# Sus scrofa DENR Density-regulated protein

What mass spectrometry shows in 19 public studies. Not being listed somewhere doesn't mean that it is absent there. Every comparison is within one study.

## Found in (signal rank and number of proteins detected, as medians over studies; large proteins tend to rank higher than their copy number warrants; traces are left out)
* skeletal muscle: rank 450 of 3000 (1 study)
* jejunum: rank 640 of 3500 (1 study)
* pancreatic ductal organoids: rank 1100 of 8300 (1 study)
* pancreas: rank 1300 of 6500 (2 studies, 1100 to 1500)
* heart left ventricle: rank 1100 of 3500 (1 study)
* fermented sausage (Sus scrofa with Lactococcus lactis): rank 880 of 1900 (1 study)
* endometrium: rank 1500 of 5100 (1 study)
* ileum: rank 1300 of 3300 (1 study)
* cerebral cortex: rank 1600 of 4600 (1 study)
* longissimus dorsi muscle: rank 1700 of 5100 (1 study)
* liver: rank 1800 of 5600 (1 study)
* cecum: rank 1500 of 3500 (1 study)
* lung: rank 1400 of 2800 (2 studies, 600 to 2300)
* breast: rank 1400 of 2200 (1 study)
* caudate nucleus: rank 2200 of 5100 (1 study)
* peripheral blood mononuclear cells: rank 1800 of 2800 (1 study)
* proximal colon: rank 2000 of 3500 (1 study)
* anterior pituitary cells: rank 2800 of 6400 (1 study)
* stomach pylorus: rank 1900 of 3000 (1 study)
* lung: rank 2800 of 6100 (1 study)
* kidney: rank 2200 of 3300 (1 study)
* granulosa cells: rank 2700 of 4300 (1 study)

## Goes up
* 6 months vs 0 months old, large-body Lijiang pigs [longissimus dorsi muscle of large-body Lijiang pigs]: 2.2x (n=3)
* 6 months vs 0 months old, small-body Lijiang pigs [longissimus dorsi muscle of small-body Lijiang pigs]: 1.8x (n=3)